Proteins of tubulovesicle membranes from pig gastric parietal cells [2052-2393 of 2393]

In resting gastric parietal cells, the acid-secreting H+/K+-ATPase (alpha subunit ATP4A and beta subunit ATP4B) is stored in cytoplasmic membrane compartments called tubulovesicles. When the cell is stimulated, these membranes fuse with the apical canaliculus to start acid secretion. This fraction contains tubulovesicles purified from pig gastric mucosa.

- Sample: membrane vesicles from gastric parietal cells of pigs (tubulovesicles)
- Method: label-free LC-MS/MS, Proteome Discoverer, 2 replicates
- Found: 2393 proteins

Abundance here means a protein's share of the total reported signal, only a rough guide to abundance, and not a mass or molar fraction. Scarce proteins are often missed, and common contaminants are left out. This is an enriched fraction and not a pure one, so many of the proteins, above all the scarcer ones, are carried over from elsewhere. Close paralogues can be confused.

Bcl-2-like protein 15 (BCL2L15): 1.1 ppm; Two pore channel protein 2 (TPCN2): 1.1 ppm; Carboxyl-terminal PDZ ligand of neuronal nitric oxide synthase protein (C4H1orf226): 1.1 ppm; Sphingomyelin phosphodiesterase 2 (SMPD2): 1.1 ppm; Sodium/hydrogen exchanger (SLC9A8): 1.1 ppm; BET1-like protein (BET1L): 1.1 ppm; Prefoldin subunit 2 (PFDN2): 1.1 ppm; Membrane-type matrix metalloproteinase 1 (MMP15): 1.1 ppm.
45 kDa calcium-binding protein (SDF4): 1.1 ppm; Protein ABHD1 (ABHD1): 1.1 ppm; GDP-fucose transporter 1 isoform a (SLC35C1): 1.1 ppm; Elongation of very long chain fatty acids protein 1 (ELOVL1): 1.1 ppm; Protein S100-A13 (S100A13): 1 ppm; FAM3 metabolism regulating signaling molecule A (FAM3A): 1 ppm; G protein-coupled receptor 107 (GPR107): 1 ppm; short-chain acyl-CoA dehydrogenase (ACADS): 1 ppm.
Pyridoxal phosphate homeostasis protein (PLPBP): 1 ppm; Tryptophan--tRNA ligase, cytoplasmic (WARS1): 1 ppm; Leucine rich repeat containing 8 VRAC subunit B (LRRC8B): 1 ppm; V-set and immunoglobulin domain containing 10 (VSIG10): 0.99 ppm; Arylsulfatase D (ARSD): 0.99 ppm; Plakophilin-1 (PKP1): 0.99 ppm; Inositol 1,4,5-trisphosphate receptor (ITPR1): 0.98 ppm; Complement C1q C chain (C1QC): 0.98 ppm.
Eukaryotic translation initiation factor 3 subunit D (EIF3D): 0.97 ppm; Ig-like domain-containing protein (A0A286ZUL8): 0.97 ppm; Oxysterol-binding protein (OSBPL3): 0.96 ppm; UDP-N-acetylhexosamine pyrophosphorylase (UAP1): 0.96 ppm; Bridge-like lipid transfer protein family member 1 (BLTP1): 0.96 ppm; WASH complex subunit 5 (WASHC5): 0.95 ppm; Probable ATP-dependent RNA helicase DDX6 (DDX6): 0.95 ppm; Chromosome 13 C3orf52 homolog (C13H3orf52): 0.94 ppm.
Low-density lipoprotein receptor-related protein 10 (LRP10): 0.94 ppm; Carbonyl reductase (NADPH) (A0A8W4FJK6): 0.94 ppm; Dolichyl-phosphate beta-glucosyltransferase (ALG5): 0.94 ppm; Inositol-3-phosphate synthase 1 (ISYNA1): 0.93 ppm; Ras-related protein Rap-2 (RAP2C): 0.93 ppm; adenine phosphoribosyltransferase (APRT): 0.92 ppm; Catenin delta 2 (CTNND2): 0.92 ppm; DDRGK domain-containing protein 1 (DDRGK1): 0.91 ppm.
Sorting nexin-1 (SNX1): 0.91 ppm; MYB binding protein 1a (MYBBP1A): 0.9 ppm; Syntaxin-16 (STX16): 0.9 ppm; Protein-tyrosine sulfotransferase (TPST1): 0.9 ppm; Small glutamine-rich tetratricopeptide repeat-containing protein alpha (SGTA): 0.9 ppm; Protein ABHD14A (ABHD14A): 0.9 ppm; Golgi associated, gamma adaptin ear containing, ARF binding protein 1 (GGA1): 0.9 ppm; Oxidation resistance protein 1 (OXR1): 0.89 ppm.
Ribonuclease K (RNASEK): 0.89 ppm; NADH dehydrogenase [ubiquinone] iron-sulfur protein 2, mitochondrial (NDUFS2): 0.88 ppm; Glucosamine-6-phosphate isomerase (GNPDA1): 0.88 ppm; Molybdate-anion transporter (MFSD5): 0.88 ppm; Sphingosine-1-phosphate lyase 1 (SGPL1): 0.88 ppm; 5'-nucleotidase (NT5C3A): 0.88 ppm; protein disulfide-isomerase (CRELD1): 0.87 ppm; Torsin-1A-interacting protein 1 (TOR1AIP1): 0.87 ppm.
Biglycan (BGN): 0.87 ppm; RNA 3'-terminal phosphate cyclase (RTCA): 0.86 ppm; Tumor necrosis factor receptor superfamily member 5 (CD40): 0.86 ppm; Purine rich element binding protein A (PURA): 0.86 ppm; Profilin (PFN2): 0.86 ppm; Nuclear transport factor 2 (NUTF2): 0.86 ppm; Tight junction protein 3 (TJP3): 0.85 ppm; Eukaryotic translation initiation factor 5 (EIF5): 0.85 ppm.
Glucosylceramidase (GBA1): 0.85 ppm; PDZ and LIM domain protein 7 (PDLIM7): 0.84 ppm; Metal transporter (CNNM4): 0.83 ppm; eIF5-mimic protein 1 (BZW2): 0.83 ppm; Ribose-phosphate pyrophosphokinase 1 (PRPS1): 0.82 ppm; Lysophospholipid acyltransferase 5 (LPCAT3): 0.82 ppm; 3'-phosphoadenosine 5'-phosphosulfate synthase 2 (PAPSS2): 0.82 ppm; V-type proton ATPase subunit C (ATP6V1C1): 0.82 ppm.
LRR binding FLII interacting protein 1 (LRRFIP1): 0.82 ppm; Cyclin-dependent kinase 5 (CDK5): 0.81 ppm; Zinc transporter 6 (SLC30A6): 0.81 ppm; Acylphosphatase (ACYP2): 0.81 ppm; Growth hormone regulated TBC protein 1 (GRTP1): 0.8 ppm; RNA helicase (DDX19B): 0.79 ppm; Medium-chain acyl-CoA ligase ACSF2, mitochondrial (ACSF2): 0.79 ppm; Transcription elongation factor (TCEA1): 0.79 ppm.
Signal transducer and activator of transcription 2 (STAT2): 0.79 ppm; Pre-mRNA-processing-splicing factor 8 (PRPF8): 0.78 ppm; ADP-ribosylation factor (ARF5): 0.78 ppm; Prelamin-A/C (LMNA): 0.78 ppm; Tyrosine-protein phosphatase non-receptor type (PTPN6): 0.78 ppm; Pleckstrin homology domain-containing family A member 7 (PLEKHA7): 0.78 ppm; Reversion-inducing cysteine-rich protein with Kazal motifs (RECK): 0.77 ppm; Golgi integral membrane protein 4 (GOLIM4): 0.76 ppm.
Protein arginine N-methyltransferase 5 (PRMT5): 0.76 ppm; Tyrosine-protein kinase (CSK): 0.76 ppm; nucleoside diphosphate phosphatase (ENTPD6): 0.76 ppm; Purine rich element binding protein B (PURB): 0.76 ppm; SH3 domain containing GRB2 like 2, endophilin A1 (SH3GL2): 0.76 ppm; U6 snRNA-associated Sm-like protein LSm6 (LSM6): 0.76 ppm; Cell adhesion molecule 1 (CADM1): 0.76 ppm; TATA-box binding protein associated factor 15 (TAF15): 0.74 ppm.
Afadin (AFDN): 0.74 ppm; Isocitrate dehydrogenase (IDH3A): 0.74 ppm; Discs large MAGUK scaffold protein 4 (DLG4): 0.73 ppm; Antigen peptide transporter 1 (TAP1): 0.73 ppm; Phosphoprotein membrane anchor with glycosphingolipid microdomains 1 (PAG1): 0.73 ppm; glutathione peroxidase (GPX3): 0.73 ppm; Chitinase domain-containing protein 1 (CHID1): 0.72 ppm; Serpin domain-containing protein (LOC100156325): 0.72 ppm.
Myeloid derived growth factor (MYDGF): 0.72 ppm; DnaJ heat shock protein family (Hsp40) member C13 (DNAJC13): 0.72 ppm; BICD cargo adaptor 2 (BICD2): 0.72 ppm; Septin (SEPTIN11): 0.71 ppm; Exportin-2 (CSE1L): 0.71 ppm; Extracellular serine/threonine protein kinase FAM20C isoform X1 (FAM20C): 0.71 ppm; Copine-4 (CPNE4): 0.71 ppm; Mitochondrial chaperone BCS1 (BCS1L): 0.7 ppm.
DEP domain-containing mTOR-interacting protein (DEPTOR): 0.7 ppm; non-specific serine/threonine protein kinase (STK39): 0.7 ppm; Melanoma inhibitory activity protein 2 (MIA2): 0.7 ppm; Sterol carrier protein 2 (PODN): 0.7 ppm; Oxysterol-binding protein (OSBPL1A): 0.69 ppm; Cystic fibrosis transmembrane conductance regulator (ABCC4): 0.69 ppm; Transportin-1 (TNPO1): 0.69 ppm; Platelet-activating factor acetylhydrolase IB subunit alpha2 (PAFAH1B2): 0.68 ppm.
Rho-associated protein kinase (ROCK1): 0.68 ppm; Dynamin-1-like protein (FGD4): 0.68 ppm; Calpain-9 (CAPN9): 0.67 ppm; Secretin receptor (SCTR): 0.67 ppm; Activated RNA polymerase II transcriptional coactivator p15 (SUB1): 0.67 ppm; Caspase recruitment domain-containing protein 19 (CARD19): 0.66 ppm; Alpha-mannosidase (MAN2A2): 0.65 ppm; Basic leucine zipper and W2 domains 1 (BZW1): 0.65 ppm.
Far upstream element-binding protein 1 (FUBP1): 0.65 ppm; Protein flightless-1 homolog (FLII): 0.65 ppm; High mobility group protein HMG-I/HMG-Y (HMGA1): 0.64 ppm; NADH dehydrogenase [ubiquinone] iron-sulfur protein 8, mitochondrial (NDUFS8): 0.64 ppm; Trefoil factor 2 (TFF2): 0.64 ppm; Glucosidase 2 subunit beta (PRKCSH): 0.64 ppm; ATPase family AAA domain containing 3A (ATAD3A): 0.64 ppm; Ethylmalonyl-CoA decarboxylase (ECHDC1): 0.64 ppm.
Brain enriched myelin associated protein 1 (BCAS1): 0.63 ppm; Hexosyltransferase (B3GALT5): 0.63 ppm; alpha-1,6-mannosyl-glycoprotein 6-beta-N-acetylglucosaminyltransferase (MGAT5): 0.63 ppm; Ras-related protein Rab-30 (RAB30): 0.63 ppm; Plasminogen activator inhibitor 1 RNA-binding protein isoform 1 (SERBP1): 0.63 ppm; Thimet oligopeptidase (THOP1): 0.63 ppm; Glyoxylate reductase/hydroxypyruvate reductase (GRHPR): 0.62 ppm; Stromal interaction molecule 1 (STIM1): 0.62 ppm.
Acyl-CoA-binding domain-containing protein 5 (ACBD5): 0.61 ppm; Eukaryotic translation initiation factor 4 gamma 2 (EIF4G2): 0.6 ppm; Eukaryotic translation initiation factor 4C (EIF1AX): 0.6 ppm; Insulin-like growth factor-binding protein 2 (IGFBP2): 0.6 ppm; Actin-related protein 10 (ACTR10): 0.6 ppm; Vacuolar protein-sorting-associated protein 36 (VPS36): 0.59 ppm; Ribitol-5-phosphate transferase (FKRP): 0.59 ppm; Lysophosphatidylserine lipase ABHD12 (ABHD12): 0.59 ppm.
Transforming acidic coiled-coil-containing protein 1 isoform 10 (TACC1): 0.59 ppm; Phospholipid-transporting ATPase (ATP9B): 0.59 ppm; E3 ubiquitin-protein ligase HUWE1 (HUWE1): 0.59 ppm; Ubiquitin-like protein ISG15 (ISG15): 0.58 ppm; Tapasin (TAPBP): 0.58 ppm; Tensin 2 (TNS2): 0.58 ppm; AH receptor-interacting protein (AIP): 0.58 ppm; Xyloside xylosyltransferase 1 (XXYLT1): 0.57 ppm.
Volume-regulated anion channel subunit LRRC8E (LRRC8E): 0.57 ppm; Ephrin type-B receptor 2 (EPHB2): 0.56 ppm; Apoptosis inhibitor 5 (API5): 0.56 ppm; ceramidase (ASAH1): 0.56 ppm; alpha-1,2-Mannosidase (MAN1C1): 0.56 ppm; Small EDRK-rich factor 2 (SERF2): 0.56 ppm; Protein DEK (DEK): 0.56 ppm; MAGUK p55 subfamily member 6 isoform X1 (PALS2): 0.55 ppm.
Eukaryotic translation initiation factor 3 subunit F (EIF3F): 0.54 ppm; N-acetyltaurine hydrolase (PTER): 0.54 ppm; Transmembrane and coiled-coil domains 3 (TMCO3): 0.53 ppm; Polyamine-transporting ATPase 13A3 (ATP13A3): 0.53 ppm; Exocyst complex component 2 (EXOC2): 0.53 ppm; Trifunctional purine biosynthetic protein adenosine-3 (GART): 0.52 ppm; Ceramide transfer protein (CERT1): 0.52 ppm; Hexosyltransferase (B3GALT4): 0.52 ppm.
B-cell receptor-associated protein (BCAP29): 0.51 ppm; Splicing factor U2AF subunit (U2AF2): 0.51 ppm; COP9 signalosome complex subunit 1 (GPS1): 0.51 ppm; Palmitoyltransferase (ZDHHC9): 0.51 ppm; Vitronectin (VTN): 0.51 ppm; Neuron-specific calcium-binding protein hippocalcin (HPCA): 0.51 ppm; Anoctamin (ANO10): 0.51 ppm; Cytochrome c oxidase assembly factor 6 homolog (COA6): 0.5 ppm.
Aldehyde dehydrogenase 16 family member A1 (ALDH16A1): 0.5 ppm; Transmembrane protein 9 (TMEM9): 0.5 ppm; VLIG-type G domain-containing protein (LOC110255360): 0.5 ppm; Transmembrane protein 168 (TMEM168): 0.5 ppm; Zinc transporter SLC39A7 (SLC39A7): 0.49 ppm; Exostosin-1 (EXT1): 0.49 ppm; Protein enabled homolog (ENAH): 0.49 ppm; Ubiquitin domain containing 2 (UBTD2): 0.48 ppm.
ER lumen protein-retaining receptor (KDELR3): 0.48 ppm; Aflatoxin B1 aldehyde reductase member 4 (AKR7A2): 0.48 ppm; Major facilitator superfamily domain-containing protein 10 (MFSD10): 0.47 ppm; Acetoacetyl-CoA synthetase (AACS): 0.47 ppm; Lipoprotein lipase (LPL): 0.46 ppm; Golgi reassembly stacking protein 1 (GORASP1): 0.46 ppm; GTPase NRas (NRAS): 0.46 ppm; Phosphofurin acidic cluster sorting protein 1 (PACS1): 0.45 ppm.
ER membrane protein complex subunit 1 (EMC1): 0.45 ppm; Mannose-6-phosphate isomerase (MPI): 0.45 ppm; Vacuolar protein sorting 13 homolog A (VPS13A): 0.45 ppm; DnaJ heat shock protein family (Hsp40) member B2 (DNAJB2): 0.45 ppm; Endoplasmic reticulum transmembrane helix translocase (ATP13A1): 0.45 ppm; Ig-like domain-containing protein (A0A5G2QXT5): 0.44 ppm; STE20-related kinase adapter protein beta (STRADB): 0.44 ppm; PDZ and LIM domain 1 (PDLIM1): 0.43 ppm.
Isochorismatase domain-containing protein 1 (ISOC1): 0.43 ppm; Carnitine O-acetyltransferase (CRAT): 0.42 ppm; Growth hormone secretagogue receptor type 1 (GHSR): 0.42 ppm; Exportin-1 (XPO1): 0.41 ppm; Tensin 1 (TNS1): 0.41 ppm; Vitamin K-dependent protein S (PROS1): 0.41 ppm; Complement factor H (CFH): 0.41 ppm; Glycogen debranching enzyme (AGL): 0.4 ppm.
Palmitoyltransferase (ZDHHC7): 0.4 ppm; Beta-1,4-galactosyltransferase 5 (B4GALT5): 0.4 ppm; Selenoprotein S (SELENOS): 0.4 ppm; Transmembrane anterior posterior transformation 1 (TAPT1): 0.39 ppm; Golgi pH regulator A isoform 1 (LOC100154179): 0.39 ppm; Phosphatidylcholine:ceramide cholinephosphotransferase 2 isoform X1 (SGMS2): 0.39 ppm; non-specific serine/threonine protein kinase (PAK4): 0.39 ppm; Endoplasmic reticulum membrane protein complex subunit 7 (EMC7): 0.39 ppm.
Torsin 1A interacting protein 2 (TOR1AIP2): 0.39 ppm; Sphingomyelin phosphodiesterase 3 (SMPD3): 0.38 ppm; Complex I assembly factor ACAD9, mitochondrial (ACAD9): 0.38 ppm; LIM domain 7 (LMO7): 0.37 ppm; Galectin (LGALS8): 0.37 ppm; Protein kinase C (PRKCI): 0.37 ppm; Charged multivesicular body protein 4C (CHMP4C): 0.36 ppm; peptidylprolyl isomerase (FKBP2): 0.36 ppm.
1-phosphatidylinositol 4,5-bisphosphate phosphodiesterase (PLCB3): 0.36 ppm; N-alpha-acetyltransferase 15, NatA auxiliary subunit (NAA15): 0.35 ppm; Liver carboxylesterase (Q29550): 0.35 ppm; E3 ubiquitin-protein ligase (NEDD4): 0.35 ppm; PBX homeobox interacting protein 1 (PBXIP1): 0.34 ppm; Ras-related protein Rab-34 (RAB34): 0.34 ppm; Histocompatibility antigen, class I (SLA-11): 0.33 ppm; Dihydropyrimidine dehydrogenase (DPYD): 0.33 ppm.
Putative hydroxypyruvate isomerase (HYI): 0.33 ppm; Propionate--CoA ligase (ACSS2): 0.33 ppm; Heterogeneous nuclear ribonucleoprotein R isoform X2 (HNRNPR): 0.33 ppm; Solute carrier family 66 member 3 (SLC66A3): 0.33 ppm; Solute carrier family 43 member 1 (SLC43A1): 0.32 ppm; Bifunctional purine biosynthesis protein ATIC (ATIC): 0.32 ppm; Beta-1,4-galactosyltransferase (B4GALT4): 0.32 ppm; Spectrin beta chain (SPTBN2): 0.32 ppm.
Actin binding LIM protein 1 (ABLIM1): 0.32 ppm; E3 UFM1-protein ligase 1 (UFL1): 0.32 ppm; Small nuclear ribonucleoprotein Sm D2 (SNRPD2): 0.31 ppm; Anion exchange transporter (SLC26A7): 0.31 ppm; Epidermal growth factor receptor pathway substrate 15 (EPS15): 0.3 ppm; Adducin 3 (ADD3): 0.3 ppm; Pleiotrophin (PTN): 0.3 ppm; ADP ribosylation factor like GTPase 5A (ARL5A): 0.3 ppm.
Polyamine-transporting ATPase 13A2 (ATP13A2): 0.29 ppm; FAM20A golgi associated secretory pathway pseudokinase (FAM20A): 0.29 ppm; Cyclin Y like 1 (CCNYL1): 0.29 ppm; Transmembrane protein 41B (TMEM41B): 0.28 ppm; V-type proton ATPase subunit F (ATP6V1F): 0.28 ppm; Inward rectifier potassium channel 16 (KCNJ16): 0.28 ppm; N-acetylglucosamine-1-phosphotransferase subunits alpha/beta (GNPTAB): 0.28 ppm; Leucine rich repeats and calponin homology domain containing 1 (LRCH1): 0.27 ppm.
MHC class I antigen 8 (SLA-8): 0.27 ppm; 116 kDa U5 small nuclear ribonucleoprotein component (EFTUD2): 0.27 ppm; Ribosome maturation protein SBDS (SBDS): 0.27 ppm; Solute carrier family 35 member D2 (SLC35D2): 0.27 ppm; Signal peptide peptidase-like 2B (SPPL2B): 0.26 ppm; Interleukin 18 binding protein (IL18BP): 0.26 ppm; Receptor-binding cancer antigen expressed on SiSo cells (EBAG9): 0.26 ppm; Heterogeneous nuclear ribonucleoprotein F (HNRNPF): 0.26 ppm.
Leucine rich repeat containing 26 (LRRC26): 0.25 ppm; Polypeptide N-acetylgalactosaminyltransferase (GALNT11): 0.25 ppm; Inosine-5'-monophosphate dehydrogenase (IMPDH1): 0.25 ppm; Ig-like domain-containing protein (LOC100523213): 0.25 ppm; Hepatocyte growth factor receptor (MET): 0.25 ppm; VPS35 endosomal protein-sorting factor-like (VPS35L): 0.24 ppm; RUN and FYVE domain-containing protein 1 (RUFY1): 0.24 ppm; BET1 homolog (BET1): 0.24 ppm.
Monoacylglycerol lipase ABHD6 (ABHD6): 0.24 ppm; Uncharacterized protein (LOC110259265): 0.23 ppm; DOP1 leucine zipper like protein B (DOP1B): 0.23 ppm; ATP binding cassette subfamily A member 6 (ABCA6): 0.23 ppm; Nodal modulator 1 (LOC100626015): 0.23 ppm; GPI inositol-deacylase (PGAP1): 0.22 ppm; Tumor suppressor candidate 3 (TUSC3): 0.22 ppm; Ribokinase (RBKS): 0.22 ppm.
Protein-tyrosine sulfotransferase (TPST2): 0.22 ppm; Alpha-1-antichymotrypsin 2 (SERPINA3-2): 0.22 ppm; Alpha-adducin (ADD1): 0.21 ppm; Reticulon (RTN1): 0.21 ppm; Phosphatidylinositol glycan anchor biosynthesis class G (PIGG): 0.21 ppm; Mannosyltransferase (ALG12): 0.21 ppm; Glutaminyl-peptide cyclotransferase-like protein (QPCTL): 0.21 ppm; Phosphatidate cytidylyltransferase (CDS1): 0.21 ppm.
m7GpppX diphosphatase (DCPS): 0.21 ppm; Required for meiotic nuclear division 1 homolog (RMND1): 0.21 ppm; BCL2 interacting protein 1 (BNIP1): 0.21 ppm; Ligand of Numb protein X 2 (LNX2): 0.21 ppm; WW domain binding protein 2 (WBP2): 0.2 ppm; Beta-1,4-galactosyltransferase (B4GALT3): 0.2 ppm; 60S ribosomal protein L26-like 1 isoform X1 (RPL26L1): 0.2 ppm; Ubiquitin carboxyl-terminal hydrolase 24 (USP24): 0.2 ppm.
type I protein arginine methyltransferase (PRMT1): 0.2 ppm; Dishevelled associated activator of morphosis 2 (DAAM2): 0.18 ppm; TBC1 domain family member 8B (TBC1D8B): 0.18 ppm; Ankyrin repeat domain 13A (ANKRD13A): 0.17 ppm; Amyloid-beta precursor protein (APP): 0.17 ppm; ARFGEF family member 3 (ARFGEF3): 0.17 ppm; Glycoprotein endo-alpha-1,2-mannosidase (MANEA): 0.17 ppm; receptor protein-tyrosine kinase (EPHB4): 0.17 ppm.
Transmembrane protein 115 (TMEM115): 0.16 ppm; NEDD8-activating enzyme E1 regulatory subunit (NAE1): 0.15 ppm; Coiled-coil-helix-coiled-coil-helix domain containing 6 (CHCHD6): 0.15 ppm; Succinate--CoA ligase [ADP-forming] subunit beta, mitochondrial (SUCLA2): 0.15 ppm; Rab GTPase-binding effector protein 2 (RABEP2): 0.14 ppm; Serine/threonine-protein kinase mTOR (MTOR): 0.14 ppm; Beta-enolase (ENO3): 0.12 ppm; UDP-N-acetylhexosamine pyrophosphorylase-like protein 1 (UAP1L1): 0.11 ppm.
Interferon-induced GTP-binding protein Mx1 (MX1): 0.11 ppm; Ubiquitin-like modifier-activating enzyme 5 (UBA5): 0.1 ppm; Annexin (ANXA13): 0.097 ppm; UDP-glucuronosyltransferase (LOC100516628): 0.093 ppm; Alpha-2-macroglobulin receptor-associated protein (LRPAP1): 0.089 ppm; Inter-alpha-trypsin inhibitor heavy chain 4 (ITIH4): 0.087 ppm; CMP-N-acetylneuraminate-beta-galactosamide-alpha-2,3-sialyltransferase 2 (ST3GAL2): 0.085 ppm; Twinfilin actin binding protein 2 (TWF2): 0.082 ppm.
Adenosine 3'-phospho 5'-phosphosulfate transporter 2 (SLC35B3): 0.077 ppm; Keratin, type II cytoskeletal 7 (KRT7): 0.061 ppm; Sodium iodide symporter (SLC5A5): 0.055 ppm; Solute carrier family 12 member 7 (SLC12A7): 0.051 ppm; Alpha-1-syntrophin (CDK5RAP1): 0.051 ppm; Exocyst complex component 8 (EXOC8): 0.041 ppm; Divergent protein kinase domain 1B (DIPK1B): 0.037 ppm; Hexosyltransferase (B3GNT2): 0.033 ppm.
USP6 N-terminal-like protein (USP6NL): 0.033 ppm; Endophilin-B1 (SH3GLB1): 0.032 ppm; Nostrin (NOSTRIN): 0.03 ppm; Alpha-N-acetylglucosaminidase (NAGLU): 0.017 ppm; Serpin family I member 1 (SERPINI1): 0.016 ppm; Transmembrane protein 192 (TMEM192): 0.012 ppm.